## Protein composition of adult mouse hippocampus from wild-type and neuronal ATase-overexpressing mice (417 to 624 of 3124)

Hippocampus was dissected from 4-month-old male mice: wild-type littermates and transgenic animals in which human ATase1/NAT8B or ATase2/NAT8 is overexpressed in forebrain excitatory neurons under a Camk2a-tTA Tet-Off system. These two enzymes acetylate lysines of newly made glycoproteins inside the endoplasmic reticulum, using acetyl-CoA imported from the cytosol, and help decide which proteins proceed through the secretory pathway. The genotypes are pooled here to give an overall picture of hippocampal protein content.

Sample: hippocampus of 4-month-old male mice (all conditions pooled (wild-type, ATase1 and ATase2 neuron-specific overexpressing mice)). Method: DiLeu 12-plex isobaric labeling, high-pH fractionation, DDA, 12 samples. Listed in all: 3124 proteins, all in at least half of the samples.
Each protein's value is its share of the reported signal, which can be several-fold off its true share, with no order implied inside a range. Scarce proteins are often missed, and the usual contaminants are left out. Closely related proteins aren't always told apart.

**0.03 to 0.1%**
Aak1 [Q3UHJ0]
Ablim2 [Q8BL65]
Abr [Q5SSL4]
Acaa2 [Q8BWT1]
Acadl [P51174]
Adam11 [Q9R1V4]
Agap2 [Q3UHD9]
Ak4 [Q9WUR9]
Akr1a1 [Q9JII6]
Anks1b [Q8BIZ1]
Ap1g1 [P22892]
Ap2s1 [P62743]
Ap3b2 [Q9JME5]
App [P12023]
Appl1 [Q8K3H0]
Arf1/Arf3/Arf2 [P84078]
Arhgap35 [Q91YM2]
Atat1 [Q8K341]
Atp2b4 [Q6Q477]
Atp5po [Q9DB20]
Atp6v1g2 [Q9WTT4]
Bag6 [Q9Z1R2]
Bpnt1 [Q9Z0S1]
Brsk1 [Q5RJI5]
Btbd8 [D3YUB6]
Cacna1a [P97445]
Cacna2d1 [O08532]
Cacng8 [Q8VHW2]
Camkv [Q3UHL1]
Cand1 [Q6ZQ38]
Cap1 [P40124]
Cap2 [Q9CYT6]
Capn2 [O08529]
Ccdc177 [Q3UHB8]
Cd81 [P35762]
Cdk5 [P49615]
Chchd6 [Q91VN4]
Chgb [P16014]
Clip1 [Q922J3]
Cnksr2 [Q80YA9]
Copa [Q8CIE6]
Cpe [Q00493]
Cplx2 [P84086]
Cpt1c [Q8BGD5]
Crkl [P47941]
Csde1 [Q91W50]
Csnk2a1 [Q60737]
Csrp1 [P97315]
Ctbp1 [O88712]
Cttn [Q60598]
Cyb5r3 [Q9DCN2]
Dctn2 [Q99KJ8]
Ddah1 [Q9CWS0]
Ddb1 [Q3U1J4]
Ddx1 [Q91VR5]
Ddx39b [Q9Z1N5]
Ddx3y/D1Pas1 [Q62095]
Ddx5 [Q61656]
Dip2b [Q3UH60]
Dlgap3 [Q6PFD5]
Dnajc6 [Q80TZ3]
Dock4 [P59764]
Eea1 [Q8BL66]
Eef1g [Q9D8N0]
Eif3c [Q8R1B4]
Eif4a1 [P60843]
Erp44 [Q9D1Q6]
Exoc7 [O35250]
Ezr [P26040]
Fabp5 [Q05816]
FAM120A [Q6A0A9]
Fh [P97807]
Flna [Q8BTM8]
Fsd1 [Q7TPM6]
G6pdx [Q00612]
Ganab [Q8BHN3]
Gatd3 [Q9D172]
Gja1 [P23242]
Gnai1 [B2RSH2]
Gnaz [O70443]
Gnb5 [P62881]
Gpc1 [Q9QZF2]
Gpd1 [P13707]
Grb2 [Q60631]
Grhpr [Q91Z53]
Grin1 [P35438]
Grin2b [Q01097]
Grm3 [Q9QYS2]
H3-3a/H3c2/H3c1/… [P84244]
Hadha [Q8BMS1]
Hapln1 [Q9QUP5]
Hip1r [Q9JKY5]
Hnrnpa3 [Q8BG05]
Hnrnph2 [P70333]
Hnrnpu [Q8VEK3]
Hnrnpul2 [Q00PI9]
Hspa1a/Hspa1b/Hspa1l [Q61696]
Hspa2 [P17156]
Hspa5 [P20029]
Htt [P42859]
Huwe1 [Q7TMY8]
Iqsec1 [Q8R0S2]
Itsn1 [Q9Z0R4]
Ivd [Q9JHI5]
Kbtbd11 [Q8BNW9]
Khsrp [Q3U0V1]
Lamb2 [Q61292]
Lancl1 [O89112]
Lgalsl [Q8VED9]
Lin7a [Q8JZS0]
Lrpprc [Q6PB66]
Lrrc7 [Q80TE7]
Lta4h [P24527]
Mag [P20917]
Map1s [Q8C052]
Mapk3 [Q63844]
Mfn2 [Q80U63]
Myh14 [Q6URW6]
Myl6 [Q60605]
Myo6 [Q64331]
Napg [Q9CWZ7]
Ndrg3 [Q9QYF9]
Ndufa12 [Q7TMF3]
Ndufb4 [Q9CQC7]
Ndufb6 [Q3UIU2]
Ndufs3 [Q9DCT2]
Ndufs5 [Q99LY9]
Nherf2 [Q9JHL1]
Nid2 [O88322]
Nptx1 [Q62443]
Numbl [O08919]
Oplah [Q8K010]
Pacsin1 [Q61644]
Pcca [Q91ZA3]
Pcyt2 [Q922E4]
Pde2a [Q922S4]
Pdhx [Q8BKZ9]
Pfn1 [P62962]
Pgm1 [Q9D0F9]
Pgrmc1 [O55022]
Phactr1 [Q2M3X8]
Phb1 [P67778]
Phgdh [Q61753]
Plxna4 [Q80UG2]
Ppp1r1b [Q60829]
Ppp2ca/Ppp2cb [P63330]
Prkar1a [Q9DBC7]
Psma1 [Q9R1P4]
Psma6 [Q9QUM9]
Psmb5 [O55234]
Psmc2 [P46471]
Pspc1 [Q8R326]
Ptges3 [Q9R0Q7]
Ptpn11 [P35235]
Ptpn23 [Q6PB44]
Ptpn9 [O35239]
Qdpr [Q8BVI4]
Rab1b [Q9D1G1]
Rab2a [P53994]
Rab3gap1 [Q80UJ7]
Ran [P62827]
Rbm14 [Q8C2Q3]
Relch [Q148V7]
Rhoa/Rhoc [Q9QUI0]
Rpl10/Rpl10l [Q6ZWV3]
Rpl4 [Q9D8E6]
Rps20 [P60867]
Safb [D3YXK2]
Sars1 [P26638]
Scn2a [B1AWN6]
Scrn1 [Q9CZC8]
Sdhb [Q9CQA3]
Sec31a [Q3UPL0]
Septin4 [P28661]
Sfxn3 [Q91V61]
Sfxn5 [Q925N0]
Slc25a23 [Q6GQS1]
Slc25a3 [Q8VEM8]
Slc25a46 [Q9CQS4]
Slc4a10 [Q5DTL9]
Slc8a2 [Q8K596]
Smarcc2 [Q6PDG5]
Snca [O55042]
Snd1 [Q78PY7]
Snrnp70 [Q62376]
Snx6 [Q6P8X1]
Srgap3 [Q812A2]
Srsf3 [P84104]
Sucla2 [Q9Z2I9]
Synpo [Q8CC35]
Tbc1d10b [Q8BHL3]
Thop1 [Q8C1A5]
Tln2 [Q71LX4]
Tpm3 [P21107]
Ttc7b [E9Q6P5]
Tubb5 [P99024]
Tufm [Q8BFR5]
Ubr4 [A2AN08]
Ugp2 [Q91ZJ5]
Uqcrq [Q9CQ69]
Usp5 [P56399]
Vapb [Q9QY76]
Vcl [Q64727]
Vcpip1 [Q8CDG3]
Vsnl1 [P62761]
Wdr37 [Q8CBE3]
Wdr47 [Q8CGF6]
Ywhaq [P68254]